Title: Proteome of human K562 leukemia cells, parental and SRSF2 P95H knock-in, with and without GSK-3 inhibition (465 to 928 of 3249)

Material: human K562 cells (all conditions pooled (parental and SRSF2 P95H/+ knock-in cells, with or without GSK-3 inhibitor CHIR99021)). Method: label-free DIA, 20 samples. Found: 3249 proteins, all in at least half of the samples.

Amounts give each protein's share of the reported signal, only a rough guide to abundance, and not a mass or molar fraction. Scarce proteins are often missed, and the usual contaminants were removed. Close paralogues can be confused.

Symbol	Description	Amount (ppm)	Detected in
SF3B1	Splicing factor 3B subunit 1	380	20/20
PTBP1	Polypyrimidine tract-binding protein 1	380	20/20
FTL	Ferritin light chain	380	20/20
SAE1	SUMO-activating enzyme subunit 1	380	20/20
U2AF2	Splicing factor U2AF 65 kDa subunit	380	20/20
SNRPA	U1 small nuclear ribonucleoprotein A	380	20/20
ATP5F1E/ATP5F1EP2	ATP synthase F(1) complex subunit epsilon, mitochondrial	380	20/20
PDIA4	Protein disulfide-isomerase A4	380	20/20
DNAJA2	DnaJ homolog subfamily A member 2	380	20/20
NOP56	Nucleolar protein 56	380	20/20
RRM1	Ribonucleoside-diphosphate reductase large subunit	380	20/20
KRT19	Keratin, type I cytoskeletal 19	380	20/20
SNX3	Sorting nexin-3	380	20/20
PFDN6	Prefoldin subunit 6	370	20/20
PRDX3	Thioredoxin-dependent peroxide reductase, mitochondrial	370	20/20
FABP5	Fatty acid-binding protein 5	370	20/20
ADH5	Alcohol dehydrogenase class-3	370	20/20
SARS1	Serine--tRNA ligase, cytoplasmic	370	20/20
YBX3/YBX1	Y-box-binding protein 3	370	20/20
SRRM2	Serine/arginine repetitive matrix protein 2	370	20/20
FKBP4	Peptidyl-prolyl cis-trans isomerase FKBP4	370	20/20
ELAVL1	ELAV-like protein 1	370	20/20
MARS1	Methionine--tRNA ligase, cytoplasmic	360	20/20
PNKD	Probable thioesterase PNKD	360	20/20
BLVRA	Biliverdin reductase A	360	20/20
BAG6	Large proline-rich protein BAG6	360	20/20
FTSJ3	pre-rRNA 2'-O-ribose RNA methyltransferase FTSJ3	360	20/20
CSDE1	Cold shock domain-containing protein E1	360	20/20
TXNDC17	Thioredoxin domain-containing protein 17	360	20/20
GNA13	Guanine nucleotide-binding protein subunit alpha-13	360	20/20
OTUB1	Ubiquitin thioesterase OTUB1	350	20/20
ANXA7	Annexin A7	350	20/20
LARP1	La-related protein 1	350	20/20
CAPRIN1	Caprin-1	350	20/20
EIF4E	Eukaryotic translation initiation factor 4E	350	20/20
EIF4G1	Eukaryotic translation initiation factor 4 gamma 1	350	20/20
PAFAH1B3	Platelet-activating factor acetylhydrolase IB subunit alpha1	350	20/20
SLC25A11	Mitochondrial 2-oxoglutarate/malate carrier protein	350	20/20
PES1	Pescadillo homolog	350	20/20
PPME1	Protein phosphatase methylesterase 1	350	20/20
RHOC/RHOA	Rho-related GTP-binding protein RhoC	350	20/20
GTSF1	Gametocyte-specific factor 1	340	20/20
NOP58	Nucleolar protein 58	340	20/20
NAP1L4	Nucleosome assembly protein 1-like 4	340	20/20
SSR1	Translocon-associated protein subunit alpha	340	20/20
RNH1	Ribonuclease inhibitor	340	20/20
EIF3I	Eukaryotic translation initiation factor 3 subunit I	340	20/20
PSMD13	26S proteasome non-ATPase regulatory subunit 13	340	20/20
CDC42	Cell division control protein 42 homolog	340	20/20
IPO7	Importin-7	340	20/20
COPA	Coatomer subunit alpha	340	20/20
PGM2	Phosphopentomutase	340	20/20
EIF3B	Eukaryotic translation initiation factor 3 subunit B	340	20/20
GSS	Glutathione synthetase	340	20/20
U2AF1	Splicing factor U2AF 35 kDa subunit	340	20/20
TRA2B	Transformer-2 protein homolog beta	340	20/20
WDR77	Methylosome protein WDR77	340	20/20
ACOT7	Cytosolic acyl coenzyme A thioester hydrolase	340	20/20
CYC1	Cytochrome c1, heme protein, mitochondrial	330	20/20
EIF3K	Eukaryotic translation initiation factor 3 subunit K	330	20/20
COPB2	Coatomer subunit beta'	330	20/20
KARS1	Lysine--tRNA ligase	330	20/20
SMC1A	Structural maintenance of chromosomes protein 1A	330	20/20
PDLIM5	PDZ and LIM domain protein 5	330	20/20
PSMC2	26S proteasome regulatory subunit 7	330	20/20
MRPS5	Small ribosomal subunit protein uS5m	330	20/20
EIF5	Eukaryotic translation initiation factor 5	330	20/20
ARPC4	Actin-related protein 2/3 complex subunit 4	330	20/20
NRAS	GTPase NRas	320	20/20
GOT1	Aspartate aminotransferase, cytoplasmic	320	20/20
NACA	Nascent polypeptide-associated complex subunit alpha, muscle-specific form	320	20/20
BUB3	Mitotic checkpoint protein BUB3	320	20/20
PPP1CA	Serine/threonine-protein phosphatase PP1-alpha catalytic subunit	320	20/20
HNRNPA0	Heterogeneous nuclear ribonucleoprotein A0	320	20/20
HADHA	Trifunctional enzyme subunit alpha, mitochondrial	320	20/20
IGF2BP1	Insulin-like growth factor 2 mRNA-binding protein 1	320	20/20
SERPINB6	Serpin B6	320	20/20
AP2M1	AP-2 complex subunit mu	320	20/20
TLN1	Talin-1	320	20/20
ABCF1	ATP-binding cassette sub-family F member 1	320	20/20
PTPA	Serine/threonine-protein phosphatase 2A activator	320	20/20
MYBBP1A	Myb-binding protein 1A	320	20/20
DDX1	ATP-dependent RNA helicase DDX1	320	20/20
IMPDH1	Inosine-5'-monophosphate dehydrogenase 1	320	20/20
VDAC3	Non-selective voltage-gated ion channel VDAC3	320	20/20
PDCD5	Programmed cell death protein 5	310	20/20
PGRMC1	Membrane-associated progesterone receptor component 1	310	20/20
ABCE1	ATP-binding cassette sub-family E member 1	310	20/20
IPO5	Importin-5	310	20/20
OXSR1	Serine/threonine-protein kinase OSR1	310	20/20
QARS1	Glutamine--tRNA ligase	310	20/20
NAA15	N-alpha-acetyltransferase 15, NatA auxiliary subunit	310	20/20
BAG2	BAG family molecular chaperone regulator 2	310	20/20
FAM162A	Protein FAM162A	310	20/20
DDX19A	ATP-dependent RNA helicase DDX19A	310	20/20
YBX1	Y-box-binding protein 1	310	20/20
SAFB2/SAFB	Scaffold attachment factor B2	310	20/20
GCN1	Stalled ribosome sensor GCN1	310	20/20
RAB27A	Ras-related protein Rab-27A	310	20/20
SAFB	Scaffold attachment factor B1	310	20/20
NONO	Non-POU domain-containing octamer-binding protein	310	20/20
BOLA2	BolA-like protein 2	310	20/20
EIF3D	Eukaryotic translation initiation factor 3 subunit D	310	20/20
SKP1	S-phase kinase-associated protein 1	310	20/20
DDX3X	ATP-dependent RNA helicase DDX3X	310	20/20
ARPC3	Actin-related protein 2/3 complex subunit 3	300	20/20
PRPF38A	Pre-mRNA-splicing factor 38A	300	20/20
HSD17B4	Peroxisomal multifunctional enzyme type 2	300	20/20
HSD17B10	3-hydroxyacyl-CoA dehydrogenase type-2	300	20/20
FKBP3	Peptidyl-prolyl cis-trans isomerase FKBP3	300	20/20
EEFSEC	Selenocysteine-specific elongation factor	300	20/20
HAT1	Histone acetyltransferase type B catalytic subunit	300	20/20
S100A11	Protein S100-A11	300	20/20
RBM14	RNA-binding protein 14	300	20/20
PICALM	Phosphatidylinositol-binding clathrin assembly protein	300	20/20
AHCTF1	Protein ELYS	300	20/20
HNRNPA3	Heterogeneous nuclear ribonucleoprotein A3	300	20/20
AARS1	Alanine--tRNA ligase, cytoplasmic	300	20/20
ATP5PO	ATP synthase peripheral stalk subunit OSCP, mitochondrial	300	20/20
LSM8	U6 snRNA-associated Sm-like protein LSm8	300	20/20
MTCH2	Mitochondrial carrier homolog 2	300	20/20
EIF3C	Eukaryotic translation initiation factor 3 subunit C	300	20/20
PUF60	Poly(U)-binding-splicing factor PUF60	300	20/20
MAPRE1	Microtubule-associated protein RP/EB family member 1	300	20/20
ALYREF	THO complex subunit 4	300	20/20
TXNDC12	Thioredoxin domain-containing protein 12	290	20/20
FDXR	NADPH:adrenodoxin oxidoreductase, mitochondrial	290	20/20
SF3A1	Splicing factor 3A subunit 1	290	20/20
SURF4	Surfeit locus protein 4	290	20/20
BYSL	Bystin	290	20/20
SH3GL1	Endophilin-A2	290	20/20
TPD52L2	Tumor protein D54	290	20/20
TMEM109	Voltage-gated monoatomic cation channel TMEM109	290	20/20
ISOC1	Isochorismatase domain-containing protein 1	290	20/20
SF3B2	Splicing factor 3B subunit 2	290	20/20
NUP214	Nuclear pore complex protein Nup214	290	20/20
NOLC1	Nucleolar and coiled-body phosphoprotein 1	290	20/20
UBE2K	Ubiquitin-conjugating enzyme E2 K	290	20/20
CDC5L	Cell division cycle 5-like protein	290	20/20
SH3BGRL3	SH3 domain-binding glutamic acid-rich-like protein 3	290	20/20
ATXN2L	Ataxin-2-like protein	290	20/20
SRPRB	Signal recognition particle receptor subunit beta	290	20/20
PRDX5	Peroxiredoxin-5, mitochondrial	290	20/20
EIF3J	Eukaryotic translation initiation factor 3 subunit J	290	20/20
IPO4	Importin-4	290	20/20
APRT	Adenine phosphoribosyltransferase	290	20/20
SSR4	Translocon-associated protein subunit delta	290	20/20
SLC25A1	Tricarboxylate transport protein, mitochondrial	290	20/20
TNPO2/TNPO1	Transportin-2	280	20/20
ACAT1	Acetyl-CoA acetyltransferase, mitochondrial	280	20/20
CAPNS1	Calpain small subunit 1	280	20/20
PSMB5	Proteasome subunit beta type-5	280	20/20
EIF2B3	Translation initiation factor eIF2B subunit gamma	280	20/20
ALDOC	Fructose-bisphosphate aldolase C	280	20/20
THRAP3	Thyroid hormone receptor-associated protein 3	280	20/20
COX7A2	Cytochrome c oxidase subunit 7A2, mitochondrial	280	20/20
COMT	Catechol O-methyltransferase	280	20/20
ARPC1B	Actin-related protein 2/3 complex subunit 1B	280	20/20
RHOG	Rho-related GTP-binding protein RhoG	280	20/20
CNBP	CCHC-type zinc finger nucleic acid binding protein	280	20/20
PPP4C	Serine/threonine-protein phosphatase 4 catalytic subunit	280	20/20
PPP1CC/PPP1CA/PPP1CB	Serine/threonine-protein phosphatase PP1-gamma catalytic subunit	280	20/20
GLRX3	Glutaredoxin-3	280	20/20
UBE2V2	Ubiquitin-conjugating enzyme E2 variant 2	280	20/20
RBM4B/RBM4	RNA-binding protein 4B	280	20/20
PGAM1	Phosphoglycerate mutase 1	280	20/20
HSPH1	Heat shock protein 105 kDa	280	20/20
CAPZB	F-actin-capping protein subunit beta	270	20/20
STAG2	Cohesin subunit SA-2	270	20/20
PSMD6	26S proteasome non-ATPase regulatory subunit 6	270	20/20
TUBB2A	Tubulin beta-2A chain	270	20/20
CNDP2	Cytosolic non-specific dipeptidase	270	20/20
SRP14	Signal recognition particle 14 kDa protein	270	20/20
USP14	Ubiquitin carboxyl-terminal hydrolase 14	270	20/20
SNRNP200	U5 small nuclear ribonucleoprotein 200 kDa helicase	270	20/20
FTH1	Ferritin heavy chain	270	20/20
NUDCD1	NudC domain-containing protein 1	270	20/20
PSMC5	26S proteasome regulatory subunit 8	270	20/20
DECR1	2,4-dienoyl-CoA reductase [(3E)-enoyl-CoA-producing], mitochondrial	270	20/20
CAPN1	Calpain-1 catalytic subunit	270	20/20
ANP32B	Acidic leucine-rich nuclear phosphoprotein 32 family member B	270	20/20
RANGAP1	Ran GTPase-activating protein 1	270	20/20
RRP1	Ribosomal RNA processing protein 1 homolog A	270	20/20
MYH9	Myosin-9	270	20/20
LYPLA1	Acyl-protein thioesterase 1	270	20/20
GRB2	Growth factor receptor-bound protein 2	270	20/20
DNAJC7	DnaJ homolog subfamily C member 7	270	20/20
PSMA5	Proteasome subunit alpha type-5	270	20/20
UQCRC1	Cytochrome b-c1 complex subunit 1, mitochondrial	270	20/20
AK6	Adenylate kinase isoenzyme 6	270	20/20
DIAPH1	Protein diaphanous homolog 1	270	20/20
MYL6	Myosin light polypeptide 6	270	20/20
ARF4	ADP-ribosylation factor 4	260	20/20
TOP1	DNA topoisomerase 1	260	20/20
LMAN2	Vesicular integral-membrane protein VIP36	260	20/20
SUPT16H	FACT complex subunit SPT16	260	20/20
PRPF8	Pre-mRNA-processing-splicing factor 8	260	20/20
PAGE5	P antigen family member 5	260	20/20
G3BP1	Ras GTPase-activating protein-binding protein 1	260	20/20
PSMD2	26S proteasome non-ATPase regulatory subunit 2	260	20/20
NDUFS1	NADH-ubiquinone oxidoreductase 75 kDa subunit, mitochondrial	260	20/20
POLR1C	DNA-directed RNA polymerases I and III subunit RPAC1	260	20/20
PSMD11	26S proteasome non-ATPase regulatory subunit 11	260	20/20
SNRPA1	U2 small nuclear ribonucleoprotein A'	260	20/20
PPP2R1A	Serine/threonine-protein phosphatase 2A 65 kDa regulatory subunit A alpha isoform	260	20/20
ZNF207	BUB3-interacting and GLEBS motif-containing protein ZNF207	260	20/20
SLC25A13	Electrogenic aspartate/glutamate antiporter SLC25A13, mitochondrial	260	20/20
PNPT1	Polyribonucleotide nucleotidyltransferase 1, mitochondrial	260	20/20
STAT5A/STAT5B	Signal transducer and activator of transcription 5A	260	20/20
DDX17	Probable ATP-dependent RNA helicase DDX17	260	20/20
TNPO1	Transportin-1	260	20/20
NCBP1	Nuclear cap-binding protein subunit 1	260	20/20
UQCR10	Cytochrome b-c1 complex subunit 9	260	20/20
APEX1	DNA repair nuclease/redox regulator APEX1	260	20/20
COX6C	Cytochrome c oxidase subunit 6C	260	20/20
PSMD7	26S proteasome non-ATPase regulatory subunit 7	260	20/20
SYNGR2	Synaptogyrin-2	260	20/20
ETFA	Electron transfer flavoprotein subunit alpha, mitochondrial	260	20/20
PABPC4	Polyadenylate-binding protein 4	260	20/20
NDUFB11	NADH dehydrogenase [ubiquinone] 1 beta subcomplex subunit 11, mitochondrial	260	20/20
COPB1	Coatomer subunit beta	250	20/20
PFDN1	Prefoldin subunit 1	250	20/20
DDX46	Probable ATP-dependent RNA helicase DDX46	250	20/20
VAT1	Synaptic vesicle membrane protein VAT-1 homolog	250	20/20
NUP93	Nuclear pore complex protein Nup93	250	20/20
EIF5B	Eukaryotic translation initiation factor 5B	250	20/20
LASP1	LIM and SH3 domain protein 1	250	20/20
TPR	Nucleoprotein TPR	250	20/20
HMBS	Porphobilinogen deaminase	250	20/20
TFAM	Transcription factor A, mitochondrial	250	20/20
EDC4	Enhancer of mRNA-decapping protein 4	250	20/20
CORO1C	Coronin-1C	250	20/20
ANXA11	Annexin A11	250	20/20
MAT2B	Methionine adenosyltransferase 2 subunit beta	250	20/20
HSPA14	Heat shock 70 kDa protein 14	250	20/20
CORO1B	Coronin-1B	250	20/20
FAF1	FAS-associated factor 1	250	20/20
SDF2L1	Stromal cell-derived factor 2-like protein 1	250	20/20
GAR1	H/ACA ribonucleoprotein complex subunit 1	250	20/20
EIF2S2	Eukaryotic translation initiation factor 2 subunit 2	250	20/20
SSRP1	FACT complex subunit SSRP1	250	20/20
LAP3	Cytosol aminopeptidase	250	20/20
STT3A	Dolichyl-diphosphooligosaccharide--protein glycosyltransferase subunit STT3A	250	20/20
SMARCA4	SWI/SNF-related matrix-associated actin-dependent regulator of chromatin subfamily A member 4	250	20/20
SRSF4	Serine/arginine-rich splicing factor 4	250	20/20
FARSB	Phenylalanine--tRNA ligase beta subunit	250	20/20
NOP2	28S rRNA (cytosine(4447)-C(5))-methyltransferase	250	20/20
MAP4	Microtubule-associated protein 4	250	20/20
ATP1B3	Sodium/potassium-transporting ATPase subunit beta-3	250	20/20
CTTN	Src substrate cortactin	250	20/20
STRAP	Serine-threonine kinase receptor-associated protein	250	20/20
TCERG1	Transcription elongation regulator 1	250	20/20
NQO2	Ribosyldihydronicotinamide dehydrogenase [quinone]	250	20/20
UBE2I	SUMO-conjugating enzyme UBC9	250	20/20
TARDBP	TAR DNA-binding protein 43	250	20/20
CAB39	Calcium-binding protein 39	250	20/20
DAD1	Dolichyl-diphosphooligosaccharide--protein glycosyltransferase subunit DAD1	250	20/20
RPN1	Dolichyl-diphosphooligosaccharide--protein glycosyltransferase subunit 1	250	20/20
UPF1	Regulator of nonsense transcripts 1	240	20/20
RPIA	Ribose-5-phosphate isomerase	240	20/20
RBM8A	RNA-binding protein 8A	240	20/20
CIRBP	Cold-inducible RNA-binding protein	240	20/20
PHGDH	D-3-phosphoglycerate dehydrogenase	240	20/20
NAPA	Alpha-soluble NSF attachment protein	240	20/20
VPS26A	Vacuolar protein sorting-associated protein 26A	240	20/20
ATP6V1A	V-type proton ATPase catalytic subunit A	240	20/20
PRAME	Melanoma antigen preferentially expressed in tumors	240	20/20
PRKCSH	Glucosidase 2 subunit beta	240	20/20
PSMD4	26S proteasome non-ATPase regulatory subunit 4	240	20/20
RRP9	U3 small nucleolar RNA-interacting protein 2	240	20/20
GATD3	Glutamine amidotransferase-like class 1 domain-containing protein 3, mitochondrial	240	20/20
CARS1	Cysteine--tRNA ligase, cytoplasmic	240	20/20
CPNE3	Copine-3	240	20/20
GHDC	GH3 domain-containing protein	240	20/20
HP1BP3	Heterochromatin protein 1-binding protein 3	240	20/20
HNRNPAB	Heterogeneous nuclear ribonucleoprotein A/B	240	20/20
WDR36	WD repeat-containing protein 36	240	20/20
PPIL1	Peptidyl-prolyl cis-trans isomerase-like 1	240	18/20
SNAP29	Synaptosomal-associated protein 29	240	20/20
PYCR1	Pyrroline-5-carboxylate reductase 1, mitochondrial	240	20/20
TYMS	Thymidylate synthase	240	20/20
DDX6	Probable ATP-dependent RNA helicase DDX6	240	20/20
JPT2	Jupiter microtubule associated homolog 2	240	20/20
SBDS	Ribosome maturation protein SBDS	240	20/20
CLTA	Clathrin light chain A	240	20/20
PDCD10	Programmed cell death protein 10	240	20/20
NUP210	Nuclear pore membrane glycoprotein 210	240	20/20
MYH10	Myosin-10	240	20/20
ARHGDIA	Rho GDP-dissociation inhibitor 1	240	20/20
CSNK2A1	Casein kinase II subunit alpha	230	20/20
SRI	Sorcin	230	20/20
RRP12	RRP12-like protein	230	20/20
C1QBP	Complement component 1 Q subcomponent-binding protein, mitochondrial	230	20/20
MT-CO2	Cytochrome c oxidase subunit 2	230	20/20
TIMM50	Mitochondrial import inner membrane translocase subunit TIM50	230	20/20
CLNS1A	Methylosome subunit pICln	230	20/20
IMMT	MICOS complex subunit MIC60	230	20/20
ACP1	Low molecular weight phosphotyrosine protein phosphatase	230	20/20
CALM1/CALM2/CALM3	Calmodulin-1	230	20/20
MTREX	Exosome RNA helicase MTR4	230	20/20
NUP43	Nucleoporin Nup43	230	20/20
SDHB	Succinate dehydrogenase [ubiquinone] iron-sulfur subunit, mitochondrial	230	20/20
ATP1A1	Sodium/potassium-transporting ATPase subunit alpha-1	230	20/20
AHSA1	Activator of 90 kDa heat shock protein ATPase homolog 1	230	20/20
PSMD3	26S proteasome non-ATPase regulatory subunit 3	230	20/20
RPL32	Large ribosomal subunit protein eL32	230	20/20
SNW1	SNW domain-containing protein 1	230	20/20
CD151	CD151 antigen	230	20/20
WDR43	WD repeat-containing protein 43	230	20/20
ARHGEF2	Rho guanine nucleotide exchange factor 2	230	20/20
CAPN2	Calpain-2 catalytic subunit	230	20/20
PGRMC2	Membrane-associated progesterone receptor component 2	230	20/20
CDV3	Protein CDV3 homolog	230	20/20
BCAP31	B-cell receptor-associated protein 31	230	20/20
NUP160	Nuclear pore complex protein Nup160	230	20/20
EIF3L	Eukaryotic translation initiation factor 3 subunit L	230	20/20
CRKL	Crk-like protein	230	20/20
LARP4	La-related protein 4	230	20/20
ELOB	Elongin-B	230	20/20
HEATR1	HEAT repeat-containing protein 1	230	20/20
RAD23A/RAD23B	UV excision repair protein RAD23 homolog A	230	20/20
MTHFD1	C-1-tetrahydrofolate synthase, cytoplasmic	230	20/20
PSAT1	Phosphoserine aminotransferase	230	20/20
ARPC2	Actin-related protein 2/3 complex subunit 2	220	20/20
MTA2	Metastasis-associated protein MTA2	220	20/20
NUP107	Nuclear pore complex protein Nup107	220	20/20
PAIP1	Polyadenylate-binding protein-interacting protein 1	220	20/20
LAMP2	Lysosome-associated membrane glycoprotein 2	220	20/20
DYNC1H1	Cytoplasmic dynein 1 heavy chain 1	220	20/20
GRPEL1	GrpE protein homolog 1, mitochondrial	220	20/20
MAGOH/MAGOHB	Protein mago nashi homolog	220	20/20
ACIN1	Apoptotic chromatin condensation inducer in the nucleus	220	20/20
EBNA1BP2	Probable rRNA-processing protein EBP2	220	20/20
NPEPPS	Puromycin-sensitive aminopeptidase	220	20/20
GFM1	Elongation factor G, mitochondrial	220	20/20
CHCHD2	Coiled-coil-helix-coiled-coil-helix domain-containing protein 2	220	20/20
AP2A2/AP2A1	AP-2 complex subunit alpha-2	220	20/20
CAVIN2	Caveolae-associated protein 2	220	20/20
USP36	Ubiquitin carboxyl-terminal hydrolase 36	220	20/20
USP7	Ubiquitin carboxyl-terminal hydrolase 7	220	20/20
RCL1	RNA 3'-terminal phosphate cyclase-like protein	220	20/20
RTRAF	RNA transcription, translation and transport factor protein	220	20/20
HSPBP1	Hsp70-binding protein 1	220	20/20
CYRIB	CYFIP-related Rac1 interactor B	220	20/20
SF3A3	Splicing factor 3A subunit 3	220	20/20
SRP68	Signal recognition particle subunit SRP68	220	20/20
H2AX/H2AC21	Histone H2AX	220	20/20
PPA2	Inorganic pyrophosphatase 2, mitochondrial	220	20/20
GPX4	Phospholipid hydroperoxide glutathione peroxidase GPX4	220	20/20
C11orf98	Uncharacterized protein C11orf98	220	20/20
DPM1	Dolichol-phosphate mannosyltransferase subunit 1	220	20/20
HNRNPH3	Heterogeneous nuclear ribonucleoprotein H3	220	20/20
RRM2	Ribonucleoside-diphosphate reductase subunit M2	220	20/20
POR	NADPH--cytochrome P450 reductase	210	20/20
PNP	Purine nucleoside phosphorylase	210	20/20
TTC27	Tetratricopeptide repeat protein 27	210	20/20
UAP1	UDP-N-acetylhexosamine pyrophosphorylase	210	20/20
DNM1L	Dynamin-1-like protein	210	20/20
GTPBP4	GTP-binding protein 4	210	20/20
STOM	Stomatin	210	20/20
NAXE	NAD(P)H-hydrate epimerase	210	20/20
PWP2	Periodic tryptophan protein 2 homolog	210	20/20
TPP1	Tripeptidyl-peptidase 1	210	20/20
ALDH18A1	Delta-1-pyrroline-5-carboxylate synthase	210	20/20
WARS1	Tryptophan--tRNA ligase, cytoplasmic	210	20/20
RTCA	RNA 3'-terminal phosphate cyclase	210	20/20
POLR2E	DNA-directed RNA polymerases I, II, and III subunit RPABC1	210	20/20
SRSF5	Serine/arginine-rich splicing factor 5	210	20/20
TXNDC5	Thioredoxin domain-containing protein 5	210	20/20
ERP44	Endoplasmic reticulum resident protein 44	210	20/20
DDX39B	Spliceosome RNA helicase DDX39B	210	20/20
HK1	Hexokinase-1	210	20/20
SACM1L	Phosphatidylinositol-3-phosphatase SAC1	210	20/20
SLC25A4/SLC25A6	ADP/ATP translocase 1	210	20/20
PPM1F	Protein phosphatase 1F	210	20/20
SLC2A1	Solute carrier family 2, facilitated glucose transporter member 1	210	20/20
PSMD1	26S proteasome non-ATPase regulatory subunit 1	210	20/20
XPO5	Exportin-5	210	20/20
DYNLL2	Dynein light chain 2, cytoplasmic	210	20/20
RFC2	Replication factor C subunit 2	210	20/20
IDE	Insulin-degrading enzyme	210	20/20
DDX18	ATP-dependent RNA helicase DDX18	210	20/20
PFAS	Phosphoribosylformylglycinamidine synthase	210	20/20
HARS1	Histidine--tRNA ligase, cytoplasmic	210	20/20
COX6B1	Cytochrome c oxidase subunit 6B1	210	20/20
UROD	Uroporphyrinogen decarboxylase	210	20/20
GALE	UDP-glucose 4-epimerase	210	20/20
FARSA	Phenylalanine--tRNA ligase alpha subunit	210	20/20
PDLIM1	PDZ and LIM domain protein 1	210	20/20
DR1	Protein Dr1	210	20/20
PDS5A	Sister chromatid cohesion protein PDS5 homolog A	210	20/20
RPS6KA3	Ribosomal protein S6 kinase alpha-3	210	20/20
ACO2	Aconitate hydratase, mitochondrial	210	20/20
MYL4	Myosin light chain 4	210	20/20
GNB1/GNB2	Guanine nucleotide-binding protein G(I)/G(S)/G(T) subunit beta-1	200	20/20
MOV10	Helicase MOV-10	200	20/20
RPN2	Dolichyl-diphosphooligosaccharide--protein glycosyltransferase subunit 2	200	20/20
CIAPIN1	Anamorsin	200	20/20
FHL3	Four and a half LIM domains protein 3	200	20/20
CCAR2	Cell cycle and apoptosis regulator protein 2	200	20/20
ZRANB2	Zinc finger Ran-binding domain-containing protein 2	200	20/20
CPSF6	Cleavage and polyadenylation specificity factor subunit 6	200	20/20
EHD1	EH domain-containing protein 1	200	20/20
TIA1	Cytotoxic granule associated RNA binding protein TIA1	200	20/20
BCLAF1	Bcl-2-associated transcription factor 1	200	20/20
CT45A6/CT45A5/CT45A10/…	Cancer/testis antigen family 45 member A6	200	20/20
NSDHL	Sterol-4-alpha-carboxylate 3-dehydrogenase, decarboxylating	200	20/20
ATP5ME	ATP synthase F(0) complex subunit e, mitochondrial	200	20/20
API5	Apoptosis inhibitor 5	200	20/20
SDHA	Succinate dehydrogenase [ubiquinone] flavoprotein subunit, mitochondrial	200	20/20
ACACA	Acetyl-CoA carboxylase 1	200	20/20
PTMS	Parathymosin	200	20/20
LRRC47	Leucine-rich repeat-containing protein 47	200	20/20
MRPS2	Small ribosomal subunit protein uS2m	200	20/20
TBRG4	FAST kinase domain-containing protein 4	200	20/20
SERPINH1	Serpin H1	200	20/20
IARS2	Isoleucine--tRNA ligase, mitochondrial	200	20/20
PSMC6	26S proteasome regulatory subunit 10B	200	20/20
SCFD2	Sec1 family domain-containing protein 2	200	20/20
GRSF1	G-rich sequence factor 1	200	20/20
EFHD2	EF-hand domain-containing protein D2	200	20/20
CSTB	Cystatin-B	190	20/20
EEF1E1	Eukaryotic translation elongation factor 1 epsilon-1	190	20/20
ARF1	ADP-ribosylation factor 1	190	20/20
CPSF7	Cleavage and polyadenylation specificity factor subunit 7	190	20/20
EXOC8	Exocyst complex component 8	190	19/20
RTN4	Reticulon-4	190	20/20
RNPEP	Aminopeptidase B	190	20/20
MPP1	55 kDa erythrocyte membrane protein	190	20/20
DNAJC9	DnaJ homolog subfamily C member 9	190	20/20
CRYZL1	Quinone oxidoreductase-like protein 1	190	20/20
ALDH1A2	Retinal dehydrogenase 2	190	20/20
REXO2	Oligoribonuclease, mitochondrial	190	20/20
GEMIN5	Gem-associated protein 5	190	20/20
DAZAP1	DAZ-associated protein 1	190	20/20
SNRPF	Small nuclear ribonucleoprotein F	190	20/20
RFC4	Replication factor C subunit 4	190	20/20
PMPCA	Mitochondrial-processing peptidase subunit alpha	190	20/20
AP2B1	AP-2 complex subunit beta	190	20/20
EIF3M	Eukaryotic translation initiation factor 3 subunit M	190	20/20
DNAJC8	DnaJ homolog subfamily C member 8	190	20/20
PDE12	2',5'-phosphodiesterase 12	190	20/20
DCTPP1	dCTP pyrophosphatase 1	190	20/20
UBLCP1	Ubiquitin-like domain-containing CTD phosphatase 1	190	20/20
RAB27B/RAB27A	Ras-related protein Rab-27B	190	20/20
DRG1	Developmentally-regulated GTP-binding protein 1	190	20/20
HK2	Hexokinase-2	190	20/20
YWHAH	14-3-3 protein eta	190	20/20
NUDT21	Cleavage and polyadenylation specificity factor subunit 5	190	20/20
GP1BB	Platelet glycoprotein Ib beta chain	190	20/20
ARCN1	Coatomer subunit delta	190	20/20
PSMA2	Proteasome subunit alpha type-2	190	20/20
CBFB	Core-binding factor subunit beta	190	20/20
ATP6V1B2	V-type proton ATPase subunit B, brain isoform	190	20/20
PWP1	Periodic tryptophan protein 1 homolog	190	20/20
XPO7	Exportin-7	190	20/20
PNN	Pinin	190	20/20
TBL3	Transducin beta-like protein 3	190	20/20
EMD	Emerin	190	20/20
EIF4G2	Eukaryotic translation initiation factor 4 gamma 2	190	20/20
CHCHD3	MICOS complex subunit MIC19	190	20/20
AP2A1	AP-2 complex subunit alpha-1	190	20/20
SEC24C	Protein transport protein Sec24C	190	20/20
MAK16	Protein MAK16 homolog	190	20/20